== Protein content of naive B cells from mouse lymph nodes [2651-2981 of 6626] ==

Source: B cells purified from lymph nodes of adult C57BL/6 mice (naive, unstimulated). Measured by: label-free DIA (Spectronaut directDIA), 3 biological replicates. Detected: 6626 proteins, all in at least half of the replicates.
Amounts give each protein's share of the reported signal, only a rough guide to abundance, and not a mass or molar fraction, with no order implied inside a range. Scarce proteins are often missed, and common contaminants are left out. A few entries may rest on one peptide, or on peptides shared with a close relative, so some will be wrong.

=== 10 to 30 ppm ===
symbol,protein id,protein name
Aatf,Q9JKX4,Protein AATF
Abraxas1,Q8BPZ8,BRCA1-A complex subunit Abraxas 1
Acot13,Q9CQR4,Acyl-coenzyme A thioesterase 13
Acsl4,Q9QUJ7,Long-chain-fatty-acid--CoA ligase 4
Actr5,Q80US4,Actin-related protein 5
Ado,Q6PDY2,2-aminoethanethiol dioxygenase
Agap2,Q3UHD9,"Arf-GAP with GTPase, ANK repeat and PH domain-containing protein 2"
Akap12,Q9WTQ5,A-kinase anchor protein 12
Akap8l,Q9R0L7,A-kinase anchor protein 8-like
Alg5,Q9DB25,Dolichyl-phosphate beta-glucosyltransferase
Arfgap1,Q9EPJ9,ADP-ribosylation factor GTPase-activating protein 1
Arhgap27,A2AB59,Rho GTPase-activating protein 27
Arrb1,Q8BWG8,Beta-arrestin-1
Atp6v0a2,P15920,V-type proton ATPase 116 kDa subunit a 2
Atp6v1g1,Q9CR51,V-type proton ATPase subunit G 1
Bms1,Q6PGF5,"Q6BMS1 homolog, ribosome assembly protein (Yeast)"
Bnip1,Q6QD59,Vesicle transport protein SEC20
Brd3,Q8K2F0,Bromodomain-containing protein 3
Bzw2,Q91VK1,eIF5-mimic protein 1
C4b,P01029,Complement C4-B
Cactin,Q9CS00,Splicing factor Cactin
Calhm2,Q8VEC4,Calcium homeostasis modulator protein 2
Capn2,O08529,Calpain-2 catalytic subunit
Ccdc12,Q8R344,Coiled-coil domain-containing protein 12
Ccdc124,Q9D8X2,Coiled-coil domain-containing protein 124
Ccdc88b,Q4QRL3,Coiled-coil domain-containing protein 88B
Ccdc9,Q8VC31,Coiled-coil domain-containing protein 9
Ccnt1,Q9QWV9,Cyclin-T1
Cd2,P08920,T-cell surface antigen CD2
Cd2bp2,Q9CWK3,CD2 antigen cytoplasmic tail-binding protein 2
Cd44,P15379,CD44 antigen
Cdk5rap3,Q99LM2,CDK5 regulatory subunit-associated protein 3
Cdt1,Q8R4E9,DNA replication factor Cdt1
Cep170,Q6A065,Centrosomal protein of 170 kDa
Cep192,E9Q4Y4,E9Q4Centrosomal protein 192
Cep350,E9Q309,Centrosome-associated protein 350
Cfap20,Q8BTU1,Cilia- and flagella-associated protein 20
Chd1,P40201,Chromodomain-helicase-DNA-binding protein 1
Chkb,O55229,Choline/ethanolamine kinase
Chlsn,Q9CXL3,Cholesin
Clec2d,Q91V08,C-type lectin domain family 2 member D
Clip1,Q922J3,CAP-Gly domain-containing linker protein 1
Cnot3,Q8K0V4,CCR4-NOT transcription complex subunit 3
Cnpy2,Q9QXT0,Protein canopy homolog 2
Cnpy3,Q9DAU1,Protein canopy homolog 3
Coasy,Q9DBL7,Bifunctional coenzyme A synthase
Cops8,Q8VBV7,COP9 signalosome complex subunit 8
Cryzl1,Q921W4,Quinone oxidoreductase-like protein 1
Ctc1,Q5SUQ9,CST complex subunit CTC1
Cxxc1,Q9CWW7,CXXC-type zinc finger protein 1
Cyld,Q80TQ2,Ubiquitin carboxyl-terminal hydrolase CYLD
Dap3,Q9ER88,Small ribosomal subunit protein mS29
Dcaf1,Q80TR8,DDB1- and CUL4-associated factor 1
Dcaf13,Q6PAC3,DDB1- and CUL4-associated factor 13
Dcaf8,Q8N7N5,DDB1- and CUL4-associated factor 8
Dcp1a,Q91YD3,mRNA-decapping enzyme 1A
Dctn3,Q9Z0Y1,Dynactin subunit 3
Ddrgk1,Q80WW9,DDRGK domain-containing protein 1
Ddx24,Q9ESV0,ATP-dependent RNA helicase DDX24
Dhx58,Q99J87,ATP-dependent RNA helicase DHX58
Diablo,Q9JIQ3,Diablo IAP-binding mitochondrial protein
Dis3l2,Q8CI75,DIS3-like exonuclease 2
Dmap1,Q9JI44,DNA methyltransferase 1-associated protein 1
Dnajc3,Q91YW3,DnaJ homolog subfamily C member 3
Dnttip1,Q99LB0,Deoxynucleotidyltransferase terminal-interacting protein 1
Dok1,P97465,Docking protein 1
Dstn,Q9R0P5,Destrin
Dtymk,P97930,Thymidylate kinase
Eif2b3,B1AUN2,"B1Eukaryotic translation initiation factor 2B, subunit 3"
Eif3j1,Q3UGC7,Eukaryotic translation initiation factor 3 subunit J-A
Elmo2,Q8BHL5,Engulfment and cell motility protein 2
Endog,O08600,"Endonuclease G, mitochondrial"
Ercc4,Q9QZD4,DNA repair endonuclease XPF
Ero1a,Q8R180,ERO1-like protein alpha
Exoc4,O35382,Exocyst complex component 4
Exoc5,Q3TPX4,Exocyst complex component 5
Fadd,Q61160,FAS-associated death domain protein
Fam136a,Q9CR98,Protein FAM136A
Fam76b,Q80XP8,Protein FAM76B
Fbxo4,Q8CHQ0,F-box only protein 4
Fcgr2,P08101,Low affinity immunoglobulin gamma Fc region receptor II
Fkbp8,O35465,Peptidyl-prolyl cis-trans isomerase FKBP8
Fmr1,P35922,Fragile X messenger ribonucleoprotein 1
Fnta,Q61239,Protein farnesyltransferase/geranylgeranyltransferase type-1 subunit alpha
Foxo1,Q9R1E0,Forkhead box protein O1
Fubp3,A2AJ72,A2Far upstream element (FUSE) binding protein 3
Gclc,P97494,Glutamate--cysteine ligase catalytic subunit
Gdpgp1,Q3TLS3,GDP-D-glucose phosphorylase 1
Gfm2,Q8R2Q4,"Ribosome-releasing factor 2, mitochondrial"
Gigyf2,Q6Y7W8,GRB10-interacting GYF protein 2
Glb1,P23780,Beta-galactosidase
Glrx,Q9QUH0,Glutaredoxin-1
Gmeb1,Q9JL60,Glucocorticoid modulatory element-binding protein 1
Gmpr2,Q99L27,GMP reductase 2
Gnl1,P36916,Guanine nucleotide-binding protein-like 1
Gnpat,P98192,Dihydroxyacetone phosphate acyltransferase
Gnpda2,Q9CRC9,Glucosamine-6-phosphate deaminase 2
Golga5,Q9QYE6,Golgin subfamily A member 5
Gpatch4,Q3TFK5,G patch domain-containing protein 4
Grwd1,Q810D6,Glutamate-rich WD repeat-containing protein 1
Gsk3a,Q2NL51,Glycogen synthase kinase-3 alpha
Gtf3c3,Q3TMP1,"Q3General transcription factor IIIC, polypeptide 3"
Gtf3c5,Q8R2T8,General transcription factor 3C polypeptide 5
Guk1,Q64520,Guanylate kinase
Hat1,Q8BY71,Histone acetyltransferase type B catalytic subunit
Hdac10,Q6P3E7,Polyamine deacetylase HDAC10
Hdhd2,Q3UGR5,Haloacid dehalogenase-like hydrolase domain-containing protein 2
Hdhd5,Q91WM2,Haloacid dehalogenase-like hydrolase domain-containing 5
Hexim1,Q8R409,Protein HEXIM1
Igf2r,Q07113,Cation-independent mannose-6-phosphate receptor
Igkv12-41,P01635,Immunoglobulin kappa chain variable 12-41
Iglc1,P01843,Ig lambda-1 chain C region
Ints11,Q9CWS4,Integrator complex subunit 11
Ints14,Q8R3P6,Integrator complex subunit 14
Ints2,Q80UK8,Integrator complex subunit 2
Ints6,Q6PCM2,Integrator complex subunit 6
Ints8,Q80V86,Integrator complex subunit 8
Irf2,P23906,Interferon regulatory factor 2
Irf2bp2,E9Q1P8,Interferon regulatory factor 2-binding protein 2
Irf2bpl,Q8K3X4,Probable E3 ubiquitin-protein ligase IRF2BPL
Isg15,Q64339,Ubiquitin-like protein ISG15
Isg20,Q9JL16,Interferon-stimulated gene 20 kDa protein
Isoc2a,P85094,Isochorismatase domain-containing protein 2A
Itgb7,P26011,Integrin beta-7
Jade2,Q6ZQF7,E3 ubiquitin-protein ligase Jade-2
Jpt2,Q6PGH2,Jupiter microtubule associated homolog 2
Kat8,Q9D1P2,Histone acetyltransferase KAT8
Keap1,Q9Z2X8,Kelch-like ECH-associated protein 1
Klc4,Q9DBS5,Kinesin light chain 4
Kmt2a,P55200,Histone-lysine N-methyltransferase 2A
Krr1,Q8BGA5,KRR1 small subunit processome component homolog
Ktn1,Q61595,Kinectin
Lancl1,O89112,Glutathione S-transferase LANCL1
Lancl2,Q9JJK2,LanC-like protein 2
Ldah,Q8BVA5,Lipid droplet-associated hydrolase
Leo1,Q5XJE5,RNA polymerase-associated protein LEO1
Lman1,Q9D0F3,Protein ERGIC-53
Lmna,P48678,Prelamin-A/C
Lrrc40,Q9CRC8,Leucine-rich repeat-containing protein 40
Ltn1,Q6A009,E3 ubiquitin-protein ligase listerin
Madd,Q80U28,MAP kinase-activating death domain protein
Magt1,Q9CQY5,Dolichyl-diphosphooligosaccharide--protein glycosyltransferase subunit MAGT1
Map2k3,O09110,Dual specificity mitogen-activated protein kinase kinase 3
Map4k4,P97820,Mitogen-activated protein kinase kinase kinase kinase 4
Mcat,Q8R3F5,"Malonyl-CoA-acyl carrier protein transacylase, mitochondrial"
Mccc2,Q3ULD5,"Methylcrotonoyl-CoA carboxylase beta chain, mitochondrial"
Med1,Q925J9,Mediator of RNA polymerase II transcription subunit 1
Med23,Q80YQ2,Mediator of RNA polymerase II transcription subunit 23
Men1,O88559,Menin
Mepce,Q8K3A9,7SK snRNA methylphosphate capping enzyme
Mesd,Q9ERE7,LRP chaperone MESD
Mgat1,P27808,"Alpha-1,3-mannosyl-glycoprotein 2-beta-N-acetylglucosaminyltransferase"
Mia2,Q91ZV0,Melanoma inhibitory activity protein 2
Micos13,Q8R404,MICOS complex subunit MIC13
Mlycd,Q99J39,"Malonyl-CoA decarboxylase, mitochondrial"
Mpp1,P70290,55 kDa erythrocyte membrane protein
Mre11,Q61216,Double-strand break repair protein MRE11
Mrpl15,Q9CPR5,Large ribosomal subunit protein uL15m
Mrpl37,Q921S7,Large ribosomal subunit protein mL37
Mrps22,Q9CXW2,Small ribosomal subunit protein mS22
Mrps30,Q9D0G0,Large ribosomal subunit protein mL65
Mrps9,Q9D7N3,Small ribosomal subunit protein uS9m
Mtpap,Q9D0D3,"Poly(A) RNA polymerase, mitochondrial"
Mtpn,P62774,Myotrophin
Mtx2,O88441,Metaxin-2
Mydgf,Q9CPT4,Myeloid-derived growth factor
Myo1d,Q5SYD0,Unconventional myosin-Id
Naa10,Q9QY36,N-alpha-acetyltransferase 10
Naa25,Q8BWZ3,"N-alpha-acetyltransferase 25, NatB auxiliary subunit"
Naxd,Q9CZ42,ATP-dependent (S)-NAD(P)H-hydrate dehydratase
Ndufb3,Q9CQZ6,NADH dehydrogenase [ubiquinone] 1 beta subcomplex subunit 3
Ndufb5,Q9CQH3,"NADH dehydrogenase [ubiquinone] 1 beta subcomplex subunit 5, mitochondrial"
Ndufs4,Q9CXZ1,"NADH dehydrogenase [ubiquinone] iron-sulfur protein 4, mitochondrial"
Nedd1,P33215,Protein NEDD1
Nelfe,P19426,Negative elongation factor E
Nfatc2,Q60591,"Nuclear factor of activated T-cells, cytoplasmic 2"
Nfkbie,O54910,NF-kappa-B inhibitor epsilon
Nhlrc2,Q8BZW8,NHL repeat-containing protein 2
Nifk,Q91VE6,MKI67 FHA domain-interacting nucleolar phosphoprotein
Nle1,Q8VEJ4,Notchless protein homolog 1
Nln,Q91YP2,"Neurolysin, mitochondrial"
Nlrc4,Q3UP24,NLR family CARD domain-containing protein 4
Noc2l,Q9WV70,Nucleolar complex protein 2 homolog
Nol10,Q5RJG1,Nucleolar protein 10
Nol7,Q9D7Z3,U3 small nucleolar RNA-associated protein NOL7
Npc2,Q9Z0J0,NPC intracellular cholesterol transporter 2
Nt5c3b,Q3UFY7,7-methylguanosine phosphate-specific 5'-nucleotidase
Nubp2,Q9R061,Cytosolic Fe-S cluster assembly factor NUBP2
Nudcd3,Q8R1N4,NudC domain-containing protein 3
Nup35,Q8R4R6,Nucleoporin NUP35
Oga,Q9EQQ9,Protein O-GlcNAcase
Otud4,B2RRE7,OTU domain-containing protein 4
P10404,P10404,MLV-related proviral Env polyprotein
Pacsin1,Q61644,Protein kinase C and casein kinase substrate in neurons protein 1
Pag1,Q3U1F9,Phosphoprotein associated with glycosphingolipid-enriched microdomains 1
Pcbd2,Q9CZL5,Pterin-4-alpha-carbinolamine dehydratase 2
Pdpr,Q7TSQ8,"Pyruvate dehydrogenase phosphatase regulatory subunit, mitochondrial"
Pfdn5,Q9WU28,Prefoldin subunit 5
Pfkfb3,A2AUP1,"A26-phosphofructo-2-kinase/fructose-2,6-biphosphatase 3"
Pgam5,Q8BX10,"Serine/threonine-protein phosphatase PGAM5, mitochondrial"
Pggt1b,Q8BUY9,Geranylgeranyl transferase type-1 subunit beta
Pi4k2a,Q2TBE6,Phosphatidylinositol 4-kinase type 2-alpha
Pik3c2b,E9QAN8,E9Phosphatidylinositol-4-phosphate 3-kinase catalytic subunit type 2 beta
Pin1,Q9QUR7,Peptidyl-prolyl cis-trans isomerase NIMA-interacting 1
Pithd1,Q8BWR2,PITH domain-containing protein 1
Pitpnm1,O35954,Membrane-associated phosphatidylinositol transfer protein 1
Plbd1,Q8VCI0,Phospholipase B-like 1
Plcb2,A3KGF7,"1-phosphatidylinositol 4,5-bisphosphate phosphodiesterase beta-2"
Pno1,Q9CPS7,RNA-binding protein PNO1
Ppm1a,P49443,Protein phosphatase 1A
Ppp1r2,Q9DCL8,Protein phosphatase inhibitor 2
Ppp2ca,P63330,Serine/threonine-protein phosphatase 2A catalytic subunit alpha isoform
Ppp2r1b,Q7TNP2,Serine/threonine-protein phosphatase 2A 65 kDa regulatory subunit A beta isoform
Ppp2r5c,Q60996,Serine/threonine-protein phosphatase 2A 56 kDa regulatory subunit gamma isoform
Ppp3cb,P48453,Serine/threonine-protein phosphatase 2B catalytic subunit beta isoform
Ppp3r1,Q63810,Calcineurin subunit B type 1
Ppp4r1,Q8K2V1,Serine/threonine-protein phosphatase 4 regulatory subunit 1
Prex1,Q69ZK0,"Phosphatidylinositol 3,4,5-trisphosphate-dependent Rac exchanger 1 protein"
Prkdc,P97313,DNA-dependent protein kinase catalytic subunit
Prorsd1,Q9D820,Prolyl-tRNA synthetase associated domain-containing protein 1
Prpf39,Q8K2Z2,Pre-mRNA-processing factor 39
Prr12,E9PYL2,Proline-rich protein 12
Psme4,Q5SSW2,Proteasome activator complex subunit 4
Ptcd3,Q14C51,Small ribosomal subunit protein mS39
Pts,Q9R1Z7,6-pyruvoyl tetrahydrobiopterin synthase
Pum2,Q80U58,Pumilio homolog 2
Pwp1,Q99LL5,Periodic tryptophan protein 1 homolog
Pygm,Q9WUB3,"Glycogen phosphorylase, muscle form"
Q3TQI7,Q3TQI7,Splicing factor C9orf78 homolog
Q6PIU9,Q6PIU9,Uncharacterized protein FLJ45252 homolog
Qrich1,Q3UA37,Transcriptional regulator QRICH1
Rabgap1,A2AWA9,Rab GTPase-activating protein 1
Rassf4,Q8CB96,Ras association domain-containing protein 4
Rcor1,Q8CFE3,REST corepressor 1
Rexo4,Q6PAQ4,RNA exonuclease 4
Rhot1,Q8BG51,Mitochondrial Rho GTPase 1
Rida,P52760,2-iminobutanoate/2-iminopropanoate deaminase
Ring1,O35730,E3 ubiquitin-protein ligase RING1
Ripk1,Q60855,Receptor-interacting serine/threonine-protein kinase 1
Rpap3,Q9D706,RNA polymerase II-associated protein 3
Rrs1,Q9CYH6,Ribosome biogenesis regulatory protein homolog
Rsbn1,Q80T69,Lysine-specific demethylase 9
S100a11,P50543,Protein S100-A11
Scaf8,Q6DID3,SR-related and CTD-associated factor 8
Scrn2,Q8VCA8,Secernin-2
Scyl1,Q9EQC5,N-terminal kinase-like protein
Sdad1,Q80UZ2,Protein SDA1 homolog
Sde2,Q8K1J5,Splicing regulator SDE2
Sdr39u1,Q5M8N4,Epimerase family protein SDR39U1
Sec62,Q8BU14,Translocation protein SEC62
Sec63,Q8VHE0,Translocation protein SEC63 homolog
Selenof,Q9ERR7,Selenoprotein F
Selenot,P62342,Thioredoxin reductase-like selenoprotein T
Sephs2,P97364,"Selenide, water dikinase 2"
Setd2,E9Q5F9,Histone-lysine N-methyltransferase SETD2
Setx,A2AKX3,Probable helicase senataxin
Sh2d3c,Q9QZS8,SH2 domain-containing protein 3C
Skic2,Q6NZR5,Superkiller complex protein 2
Slain2,Q8CI08,SLAIN motif-containing protein 2
Slc3a2,P10852,Amino acid transporter heavy chain SLC3A2
Smarcal1,Q8BJL0,SWI/SNF-related matrix-associated actin-dependent regulator of chromatin subfamily A-like protein 1
Snap23,O09044,Synaptosomal-associated protein 23
Snf8,Q9CZ28,Vacuolar-sorting protein SNF8
Snx17,Q8BVL3,Sorting nexin-17
Snx20,Q9D2Y5,Sorting nexin-20
Spg11,Q3UHA3,Spatacsin
Spg21,Q9CQC8,Maspardin
Sptlc2,P97363,Serine palmitoyltransferase 2
Sqstm1,Q64337,Sequestosome-1
Srcap,A0A087WNL7,A0A087Snf2-related CREBBP activator protein
Srpra,Q9DBG7,Signal recognition particle receptor subunit alpha
Stat5a,P42230,Signal transducer and activator of transcription 5A
Steep1,Q8VDP2,STING ER exit protein
Strn3,Q9ERG2,Striatin-3
Strn4,P58404,Striatin-4
Taf1,Q80UV9,Transcription initiation factor TFIID subunit 1
Taf5,Q8C092,Transcription initiation factor TFIID subunit 5
Tapbpl,Q8VD31,Tapasin-related protein
Tax1bp1,Q3UKC1,Tax1-binding protein 1 homolog
Tbc1d13,Q8R3D1,TBC1 domain family member 13
Terf2ip,Q91VL8,Telomeric repeat-binding factor 2-interacting protein 1
Tfeb,Q9R210,Transcription factor EB
Tfrc,Q62351,Transferrin receptor protein 1
Thoc3,Q8VE80,THO complex subunit 3
Tmem109,Q3UBX0,Voltage-gated monoatomic cation channel TMEM109
Tmem14c,Q9CQN6,Transmembrane protein 14C
Traf2,P39429,TNF receptor-associated factor 2
Tram1,Q91V04,Translocating chain-associated membrane protein 1
Trappc12,Q8K2L8,Trafficking protein particle complex subunit 12
Trappc3,O55013,Trafficking protein particle complex subunit 3
Trappc5,Q9CQA1,Trafficking protein particle complex subunit 5
Trim14,Q8BVW3,Tripartite motif-containing protein 14
Trmt10c,Q3UFY8,tRNA methyltransferase 10 homolog C
Trmt1l,A2RSY6,tRNA (guanine(27)-N(2))-dimethyltransferase
Trmt5,Q9D0C4,tRNA (guanine(37)-N(1))-methyltransferase
Trpv2,Q9WTR1,Transient receptor potential cation channel subfamily V member 2
Ttc7a,Q8BGB2,Tetratricopeptide repeat protein 7A
Tubb1,A2AQ07,Tubulin beta-1 chain
Tut7,Q5BLK4,Terminal uridylyltransferase 7
Txnrd2,Q9JLT4,"Thioredoxin reductase 2, mitochondrial"
Uba5,Q8VE47,Ubiquitin-like modifier-activating enzyme 5
Ube3c,Q80U95,Ubiquitin-protein ligase E3C
Ube4a,E9Q735,Ubiquitin conjugation factor E4 A
Uprt,B1AVZ0,Uracil phosphoribosyltransferase homolog
Urb2,E9Q7L1,E9Q7URB2 ribosome biogenesis 2 homolog (S. cerevisiae)
Usp3,Q91W36,Ubiquitin carboxyl-terminal hydrolase 3
Usp48,Q3V0C5,Ubiquitin carboxyl-terminal hydrolase 48
Usp8,Q80U87,Ubiquitin carboxyl-terminal hydrolase 8
Utp23,Q9CX11,rRNA-processing protein UTP23 homolog
Utp25,Q8BTT6,U3 small nucleolar RNA-associated protein 25 homolog
Vars2,Q3U2A8,"Valine--tRNA ligase, mitochondrial"
Vav2,Q60992,Guanine nucleotide exchange factor VAV2
Vezf1,Q5SXC4,Q5Vascular endothelial zinc finger 1
Vipas39,Q8BGQ1,Spermatogenesis-defective protein 39 homolog
Vma22,Q8VE99,Vacuolar ATPase assembly protein VMA22
Vps26c,O35075,Vacuolar protein sorting-associated protein 26C
Vps41,Q5KU39,Vacuolar protein sorting-associated protein 41 homolog
Washc1,Q8VDD8,WASH complex subunit 1
Wbp2,P97765,WW domain-binding protein 2
Wdr26,Q8C6G8,WD repeat-containing protein 26
Wdr37,Q8CBE3,WD repeat-containing protein 37
Wdr6,Q99ME2,tRNA (34-2'-O)-methyltransferase regulator WDR6
Wdr7,Q920I9,WD repeat-containing protein 7
Wdr74,Q8VCG3,WD repeat-containing protein 74
Xpc,P51612,DNA repair protein complementing XP-C cells homolog
Xpo4,Q9ESJ0,Exportin-4
Yme1l1,O88967,ATP-dependent zinc metalloprotease YME1L1
Zbed5,B2RPU8,B2Coiled-coil-helix-coiled-coil-helix domain containing 2-like
Zc3h13,E9Q784,Zinc finger CCCH domain-containing protein 13
Zc3hc1,Q80YV2,Zinc finger C3HC-type protein 1
Zranb2,Q9R020,Zinc finger Ran-binding domain-containing protein 2